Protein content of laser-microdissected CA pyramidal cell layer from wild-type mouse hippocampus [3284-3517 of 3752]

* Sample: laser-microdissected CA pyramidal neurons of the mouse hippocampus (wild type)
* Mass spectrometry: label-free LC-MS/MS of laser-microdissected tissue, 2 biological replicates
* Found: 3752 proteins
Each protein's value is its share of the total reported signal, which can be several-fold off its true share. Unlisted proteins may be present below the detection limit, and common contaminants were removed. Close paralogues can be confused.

rank	gene	accession	description	amount (ppm)	found in
3284	Fcsk	Q7TMC8	L-fucose kinase	19	1/2
3285	Isoc1	Q91V64	Isochorismatase domain-containing protein 1	19	1/2
3286	Adar	Q99MU3	Double-stranded RNA-specific adenosine deaminase	19	1/2
3287	Fam131b	Q3TY60	Protein FAM131B	19	2/2
3288	Slc9a7	Q8BLV3	Sodium/hydrogen exchanger 7	19	2/2
3289	Ncbp2	Q9CQ49	Nuclear cap-binding protein subunit 2	19	2/2
3290	Urod	P70697	Uroporphyrinogen decarboxylase	19	2/2
3291	Adck1	Q9D0L4	AarF domain-containing protein kinase 1	19	1/2
3292	Rrp12	Q6P5B0	RRP12-like protein	19	2/2
3293	Upf2	A2AT37	Regulator of nonsense transcripts 2	19	2/2
3294	Arih1	Q9Z1K5	E3 ubiquitin-protein ligase ARIH1	19	2/2
3295	Tnpo1	Q8BFY9	Transportin-1	19	2/2
3296	Trappc1	Q5NCF2	Trafficking protein particle complex subunit 1	19	2/2
3297	Gria4	Q9Z2W8	Glutamate receptor 4	19	2/2
3298	Ppp4r4	Q8C0Y0	Serine/threonine-protein phosphatase 4 regulatory subunit 4	19	2/2
3299	Igsf21	Q7TNR6	Immunoglobulin superfamily member 21	19	1/2
3300	mt-Nd2	P03893	NADH-ubiquinone oxidoreductase chain 2	18	1/2
3301	Grik2	P39087	Glutamate receptor ionotropic, kainate 2	18	2/2
3302	Myo1d	Q5SYD0	Unconventional myosin-Id	18	2/2
3303	Psph	Q99LS3	Phosphoserine phosphatase	18	2/2
3304	Ccdc127	Q3TC33	Coiled-coil domain-containing protein 127	18	1/2
3305	Cpsf1	Q9EPU4	Cleavage and polyadenylation specificity factor subunit 1	18	2/2
3306	Grm7	Q68ED2	Metabotropic glutamate receptor 7	18	1/2
3307	Hecw2	Q6I6G8	E3 ubiquitin-protein ligase HECW2	18	2/2
3308	Tamm41	Q3TUH1	Phosphatidate cytidylyltransferase, mitochondrial	18	1/2
3309	Nrp1	P97333	Neuropilin-1	18	1/2
3310	Zc3h4	Q6ZPZ3	Zinc finger CCCH domain-containing protein 4	18	2/2
3311	Armc10	Q9D0L7	Armadillo repeat-containing protein 10	18	1/2
3312	Cutc	Q9D8X1	Copper homeostasis protein cutC homolog	18	2/2
3313	Ncor2	Q9WU42	Nuclear receptor corepressor 2	18	1/2
3314	Nt5c3a	Q9D020	Cytosolic 5'-nucleotidase 3A	18	2/2
3315	Pnck	Q9QYK9	Calcium/calmodulin-dependent protein kinase type 1B	18	1/2
3316	Fahd1	Q8R0F8	Oxaloacetate tautomerase FAHD1, mitochondrial	18	2/2
3317	Map4k3	Q99JP0	Mitogen-activated protein kinase kinase kinase kinase 3	18	2/2
3318	Gss	P51855	Glutathione synthetase	18	1/2
3319	Akt1s1	Q9D1F4	Proline-rich AKT1 substrate 1	18	1/2
3320	Akr1e2	Q9DCT1	1,5-anhydro-D-fructose reductase	18	2/2
3321	Rab9a	Q9R0M6	Ras-related protein Rab-9A	18	1/2
3322	Anxa2	P07356	Annexin A2	18	2/2
3323	Ddrgk1	Q80WW9	DDRGK domain-containing protein 1	18	2/2
3324	Cacna1a	P97445	Voltage-dependent P/Q-type calcium channel subunit alpha-1A	18	2/2
3325	Ciao2b	Q9D187	Cytosolic iron-sulfur assembly component 2B	18	1/2
3326	Sympk	Q80X82	Symplekin	18	2/2
3327	Smyd5	Q3TYX3	Protein-lysine N-trimethyltransferase SMYD5	18	1/2
3328	Zw10	O54692	Centromere/kinetochore protein zw10 homolog	18	1/2
3329	Slc44a1	Q6X893	Choline transporter-like protein 1	18	2/2
3330	Hint3	Q9CPS6	Adenosine 5'-monophosphoramidase HINT3	18	1/2
3331	Trip12	G5E870	E3 ubiquitin-protein ligase TRIP12	18	2/2
3332	Eif2b4	Q61749	Translation initiation factor eIF2B subunit delta	18	2/2
3333	Adss1	P28650	Adenylosuccinate synthetase isozyme 1	18	2/2
3334	Ncbp3	Q8BZR9	Nuclear cap-binding protein subunit 3	18	2/2
3335	Cdc42ep4	Q9JM96	Cdc42 effector protein 4	18	1/2
3336	Ppip5k1	A2ARP1	Inositol hexakisphosphate and diphosphoinositol-pentakisphosphate kinase 1	18	2/2
3337	Ddx21	Q9JIK5	Nucleolar RNA helicase 2	18	2/2
3338	Lrrfip2	Q91WK0	Leucine-rich repeat flightless-interacting protein 2	18	1/2
3339	Nup214	Q80U93	Nuclear pore complex protein Nup214	18	2/2
3340	Sun1	Q9D666	SUN domain-containing protein 1	18	2/2
3341	Spcs1	Q9D958	Signal peptidase complex subunit 1	18	1/2
3342	Slc7a8	Q9QXW9	Large neutral amino acids transporter small subunit 2	18	2/2
3343	Sipa1l3	G3X9J0	Signal-induced proliferation-associated 1-like protein 3	18	2/2
3344	Akt1	P31750	RAC-alpha serine/threonine-protein kinase	17	2/2
3345	Camk1	Q91YS8	Calcium/calmodulin-dependent protein kinase type 1	17	2/2
3346	Fam177a1	Q8BR63	Protein FAM177A1	17	1/2
3347	Ap3m1	Q9JKC8	AP-3 complex subunit mu-1	17	2/2
3348	Retreg2	Q6NS82	Reticulophagy regulator 2	17	2/2
3349	Polr2b	Q8CFI7	DNA-directed RNA polymerase II subunit RPB2	17	2/2
3350	Pisd	Q8BSF4	Phosphatidylserine decarboxylase proenzyme, mitochondrial	17	2/2
3351	Vkorc1l1	Q6TEK5	Vitamin K epoxide reductase complex subunit 1-like protein 1	17	2/2
3352	Adgrb2	Q8CGM1	Adhesion G protein-coupled receptor B2	17	2/2
3353	Fntb	Q8K2I1	Protein farnesyltransferase subunit beta	17	2/2
3354	Cnot10	Q8BH15	CCR4-NOT transcription complex subunit 10	17	2/2
3355	Edc3	Q8K2D3	Enhancer of mRNA-decapping protein 3	17	2/2
3356	Gpt	Q8QZR5	Alanine aminotransferase 1	17	1/2
3357	Ajm1	A2AJA9	Apical junction component 1 homolog	17	2/2
3358	Cdk9	Q99J95	Cyclin-dependent kinase 9	17	2/2
3359	Katnb1	Q8BG40	Katanin p80 WD40 repeat-containing subunit B1	17	2/2
3360	Prpf40b	Q80W14	Pre-mRNA-processing factor 40 homolog B	17	2/2
3361	Mrpl17	Q9D8P4	Large ribosomal subunit protein bL17m	17	1/2
3362	Evl	P70429	Ena/VASP-like protein	17	2/2
3363	Sema7a	Q9QUR8	Semaphorin-7A	17	1/2
3364	Paf1	Q8K2T8	RNA polymerase II-associated factor 1 homolog	17	2/2
3365	Tbl1xr1	Q8BHJ5	F-box-like/WD repeat-containing protein TBL1XR1	17	2/2
3366	Supt6h	Q62383	Transcription elongation factor SPT6	17	2/2
3367	Kcna2	P63141	Potassium voltage-gated channel subfamily A member 2	17	2/2
3368	Arfgap3	Q9D8S3	ADP-ribosylation factor GTPase-activating protein 3	17	2/2
3369	Slc4a7	Q8BTY2	Sodium bicarbonate cotransporter 3	17	2/2
3370	Brd4	Q9ESU6	Bromodomain-containing protein 4	17	1/2
3371	Gtf2a2/Ankrd11	Q80ZM7	Transcription initiation factor IIA subunit 2	17	2/2
3372	Ehbp1	Q69ZW3	EH domain-binding protein 1	17	2/2
3373	Grk6	O70293	G protein-coupled receptor kinase 6	17	2/2
3374	Tmem63b	Q3TWI9	Mechanosensitive cation channel TMEM63B	16	2/2
3375	Man2a2	Q8BRK9	Alpha-mannosidase 2x	16	1/2
3376	Ppp1r12b	Q8BG95	Protein phosphatase 1 regulatory subunit 12B	16	2/2
3377	Csnk1g3/Csnk1g2	Q8C4X2	Casein kinase I isoform gamma-3	16	2/2
3378	Hspbp1	Q99P31	Hsp70-binding protein 1	16	2/2
3379	Btbd17	Q9DB72	BTB/POZ domain-containing protein 17	16	1/2
3380	Zfyve1	Q810J8	Zinc finger FYVE domain-containing protein 1	16	2/2
3381	Nectin1	Q9JKF6	Nectin-1	16	2/2
3382	Ahdc1	Q6PAL7	Transcription factor Gibbin	16	2/2
3383	Hacd2	Q9D3B1	Very-long-chain (3R)-3-hydroxyacyl-CoA dehydratase 2	16	1/2
3384	Lmtk3	Q5XJV6	Serine/threonine-protein kinase LMTK3	16	1/2
3385	Coa7	Q921H9	Cytochrome c oxidase assembly factor 7	16	1/2
3386	Mrpl40	Q9Z2Q5	Large ribosomal subunit protein mL40	16	2/2
3387	Rsrc1	Q9DBU6	Serine/Arginine-related protein 53	16	2/2
3388	Cpt2	P52825	Carnitine O-palmitoyltransferase 2, mitochondrial	16	1/2
3389	Ctdp1	Q7TSG2	RNA polymerase II subunit A C-terminal domain phosphatase	16	2/2
3390	Ppif	Q99KR7	Peptidyl-prolyl cis-trans isomerase F, mitochondrial	15	1/2
3391	Cmtm5	Q9D6G9	CKLF-like MARVEL transmembrane domain-containing protein 5	15	2/2
3392	Lyplal1	Q3UFF7	Lysophospholipase-like protein 1	15	2/2
3393	Tubb6	Q922F4	Tubulin beta-6 chain	15	1/2
3394	Phf14	Q9D4H9	PHD finger protein 14	15	2/2
3395	Sdf2l1	Q9ESP1	Stromal cell-derived factor 2-like protein 1	15	2/2
3396	Mrs2	Q5NCE8	Magnesium transporter MRS2 homolog, mitochondrial	15	1/2
3397	Aida	Q8C4Q6	Axin interactor, dorsalization-associated protein	15	2/2
3398	Dhrs4	Q99LB2	Dehydrogenase/reductase SDR family member 4	15	1/2
3399	Man2c1	Q91W89	Alpha-mannosidase 2C1	15	2/2
3400	Wdr5	P61965	WD repeat-containing protein 5	15	1/2
3401	Pmm2	Q9Z2M7	Phosphomannomutase 2	15	2/2
3402	Dctn5	Q9QZB9	Dynactin subunit 5	15	1/2
3403	Fnta	Q61239	Protein farnesyltransferase/geranylgeranyltransferase type-1 subunit alpha	15	1/2
3404	Clpb	Q60649	Mitochondrial disaggregase	15	1/2
3405	Tex10	Q3URQ0	Testis-expressed protein 10	15	1/2
3406	Pde10a	Q8CA95	cAMP and cAMP-inhibited cGMP 3',5'-cyclic phosphodiesterase 10A	15	2/2
3407	Ube2q1	Q7TSS2	Ubiquitin-conjugating enzyme E2 Q1	15	1/2
3408	Sdr39u1	Q5M8N4	Epimerase family protein SDR39U1	15	1/2
3409	Fam3c	Q91VU0	Protein FAM3C	15	2/2
3410	Mrps35	Q8BJZ4	Small ribosomal subunit protein mS35	15	2/2
3411	Ica1	P97411	Islet cell autoantigen 1	15	2/2
3412	Nfib	P97863	Nuclear factor 1 B-type	15	2/2
3413	Slc44a2	Q8BY89	Choline transporter-like protein 2	15	2/2
3414	Jakmip1	Q8BVL9	Janus kinase and microtubule-interacting protein 1	15	1/2
3415	Adgrb3	Q80ZF8	Adhesion G protein-coupled receptor B3	15	2/2
3416	Ahctf1	Q8CJF7	Protein ELYS	15	2/2
3417	Lsm14b	Q8CGC4	Protein LSM14 homolog B	15	1/2
3418	Kit	P05532	Mast/stem cell growth factor receptor Kit	14	2/2
3419	Ralbp1	Q62172	RalA-binding protein 1	14	2/2
3420	Nherf2	Q9JHL1	Na(+)/H(+) exchange regulatory cofactor NHE-RF2	14	2/2
3421	Stambp	Q9CQ26	STAM-binding protein	14	2/2
3422	Szt2	A2A9C3	KICSTOR complex protein SZT2	14	1/2
3423	Ilkap	Q8R0F6	Integrin-linked kinase-associated serine/threonine phosphatase 2C	14	2/2
3424	Rbm27	Q5SFM8	RNA-binding protein 27	14	1/2
3425	Abca2	P41234	ATP-binding cassette sub-family A member 2	14	2/2
3426	Padi2	Q08642	Protein-arginine deiminase type-2	14	2/2
3427	Vps4b	P46467	Vacuolar protein sorting-associated protein 4B	14	1/2
3428	Trappc10	Q3TLI0	Trafficking protein particle complex subunit 10	14	1/2
3429	Aplp2	Q06335	Amyloid beta precursor like protein 2	14	1/2
3430	Gapvd1	Q6PAR5	GTPase-activating protein and VPS9 domain-containing protein 1	14	1/2
3431	Tpm2	P58774	Tropomyosin beta chain	14	1/2
3432	Acsf3	Q3URE1	Malonate--CoA ligase ACSF3, mitochondrial	14	2/2
3433	Amer2	Q8CCJ4	APC membrane recruitment protein 2	14	1/2
3434	Rtn4ip1	Q924D0	NAD(P)H oxidoreductase RTN4IP1, mitochondrial	14	1/2
3435	Morf4l1	P60762	Mortality factor 4-like protein 1	14	1/2
3436	Dtnbp1	Q91WZ8	Dysbindin	14	2/2
3437	Cad	B2RQC6	Multifunctional protein CAD	14	1/2
3438	Dhodh	O35435	Dihydroorotate dehydrogenase (quinone), mitochondrial	14	2/2
3439	Pbrm1	Q8BSQ9	Protein polybromo-1	14	1/2
3440	Htra2	Q9JIY5	Serine protease HTRA2, mitochondrial	14	1/2
3441	Smarcd3	Q6P9Z1	SWI/SNF-related matrix-associated actin-dependent regulator of chromatin subfamily D member 3	14	1/2
3442	Vps13a	Q5H8C4	Intermembrane lipid transfer protein VPS13A	14	2/2
3443	Uprt	B1AVZ0	Uracil phosphoribosyltransferase homolog	14	1/2
3444	Lgi3	Q8K406	Leucine-rich repeat LGI family member 3	14	2/2
3445	Smcr8	Q3UMB5	Guanine nucleotide exchange protein SMCR8	14	2/2
3446	Tcf20	Q9EPQ8	Transcription factor 20	14	2/2
3447	Mrpl49	Q9CQ40	Large ribosomal subunit protein mL49	14	1/2
3448	Ttyh3	Q6P5F7	Protein tweety homolog 3	14	2/2
3449	Sirt3	Q8R104	NAD-dependent protein deacetylase sirtuin-3	14	2/2
3450	Crebbp	P45481	Histone lysine acetyltransferase CREBBP	14	2/2
3451	Bod1l	E9Q6J5	Biorientation of chromosomes in cell division protein 1-like 1	14	1/2
3452	Prkcd	P28867	Protein kinase C delta type	14	2/2
3453	Nup188	Q6ZQH8	Nucleoporin NUP188	13	2/2
3454	Hax1	O35387	HCLS1-associated protein X-1	13	1/2
3455	Nell2	Q61220	Protein kinase C-binding protein NELL2	13	1/2
3456	Ppp4r3a	Q6P2K6	Serine/threonine-protein phosphatase 4 regulatory subunit 3A	13	2/2
3457	Vps39	Q8R5L3	Vam6/Vps39-like protein	13	1/2
3458	Rcan1	Q9JHG6	Calcipressin-1	13	1/2
3459	Cmip	Q9D486	C-Maf-inducing protein	13	1/2
3460	Tpmt	O55060	Thiopurine S-methyltransferase	13	2/2
3461	Mad1l1	Q9WTX8	Mitotic spindle assembly checkpoint protein MAD1	13	2/2
3462	Rmdn1	Q9DCV4	Regulator of microtubule dynamics protein 1	13	1/2
3463	Usp47	Q8BY87	Ubiquitin carboxyl-terminal hydrolase 47	13	2/2
3464	Rwdd2a	Q9D9S3	RWD domain-containing protein 2A	13	2/2
3465	Cd34	Q64314	Hematopoietic progenitor cell antigen CD34	13	1/2
3466	Fut8	Q9WTS2	Alpha-(1,6)-fucosyltransferase	13	1/2
3467	Polr2l	P62876	DNA-directed RNA polymerases I, II, and III subunit RPABC5	13	2/2
3468	Ypel5	P62700	Protein yippee-like 5	13	2/2
3469	Tcp11l1	Q8BTG3	T-complex protein 11-like protein 1	13	1/2
3470	Pi4kb	Q8BKC8	Phosphatidylinositol 4-kinase beta	13	2/2
3471	Nr3c2	Q8VII8	Mineralocorticoid receptor	13	2/2
3472	Trappc9	Q3U0M1	Trafficking protein particle complex subunit 9	13	2/2
3473	Cntn2	Q61330	Contactin-2	13	2/2
3474	Rsl1d1	Q8BVY0	Ribosomal L1 domain-containing protein 1	13	1/2
3475	Tjp2	Q9Z0U1	Tight junction protein 2	13	2/2
3476	Akap8	Q9DBR0	A-kinase anchor protein 8	13	1/2
3477	R3hdm2	Q80TM6	R3H domain-containing protein 2	13	1/2
3478	Nhsl2	B1AXH1	NHS-like protein 2	13	2/2
3479	Taok2	Q6ZQ29	Serine/threonine-protein kinase TAO2	13	1/2
3480	Hpx	Q91X72	Hemopexin	13	1/2
3481	Pcbd1	P61458	Pterin-4-alpha-carbinolamine dehydratase	13	1/2
3482	Cfap20	Q8BTU1	Cilia- and flagella-associated protein 20	13	1/2
3483	Tmem214	Q8BM55	Transmembrane protein 214	13	1/2
3484	Polr2h	Q923G2	DNA-directed RNA polymerases I, II, and III subunit RPABC3	13	1/2
3485	Atp2b4	Q6Q477	Plasma membrane calcium-transporting ATPase 4	13	2/2
3486	Mrpl38	Q8K2M0	Large ribosomal subunit protein mL38	13	2/2
3487	Ap1s2	Q9DB50	AP-1 complex subunit sigma-2	12	1/2
3488	Yy1	Q00899	Transcriptional repressor protein YY1	12	1/2
3489	Atf2	P16951	Cyclic AMP-dependent transcription factor ATF-2	12	2/2
3490	Tenm4	Q3UHK6	Teneurin-4	12	1/2
3491	Ube3c	Q80U95	Ubiquitin-protein ligase E3C	12	1/2
3492	Mob2	Q8VI63	MOB kinase activator 2	12	2/2
3493	Cacng2	O88602	Voltage-dependent calcium channel gamma-2 subunit	12	1/2
3494	Sorbs2	Q3UTJ2	Sorbin and SH3 domain-containing protein 2	12	2/2
3495	Snx32	Q80ZJ7	Sorting nexin-32	12	1/2
3496	Ube4a	E9Q735	Ubiquitin conjugation factor E4 A	12	1/2
3497	Nudt5	Q9JKX6	ADP-sugar pyrophosphatase	12	1/2
3498	Golga5	Q9QYE6	Golgin subfamily A member 5	12	1/2
3499	Bcam	Q9R069	Basal cell adhesion molecule	12	1/2
3500	Limd2	Q8BGB5	LIM domain-containing protein 2	12	1/2
3501	Gipc1	Q9Z0G0	PDZ domain-containing protein GIPC1	12	1/2
3502	Foxk1	P42128	Forkhead box protein K1	12	2/2
3503	Lysmd1	Q9D0E3	LysM and putative peptidoglycan-binding domain-containing protein 1	12	1/2
3504	Scrg1	O88745	Scrapie-responsive protein 1	12	1/2
3505	Sec63	Q8VHE0	Translocation protein SEC63 homolog	12	1/2
3506	Kcnq2	Q9Z351	Potassium voltage-gated channel subfamily KQT member 2	12	1/2
3507	Commd8	Q9CZG3	COMM domain-containing protein 8	12	1/2
3508	Ankrd13d	Q6PD24	Ankyrin repeat domain-containing protein 13D	12	2/2
3509	Tanc1	Q0VGY8	Protein TANC1	12	1/2
3510	Zc2hc1a	Q8BJH1	Zinc finger C2HC domain-containing protein 1A	12	2/2
3511	Emb	P21995	Embigin	12	1/2
3512	Thoc6	Q5U4D9	THO complex subunit 6 homolog	12	2/2
3513	Tmem38a	Q3TMP8	Trimeric intracellular cation channel type A	12	1/2
3514	Ogfr	Q99PG2	Opioid growth factor receptor	12	1/2
3515	Nasp	Q99MD9	Nuclear autoantigenic sperm protein	12	2/2
3516	Fut11	Q8BHC9	GDP-fucose protein O-fucosyltransferase 4	12	1/2
3517	Smdt1	Q9DB10	Essential MCU regulator, mitochondrial	12	1/2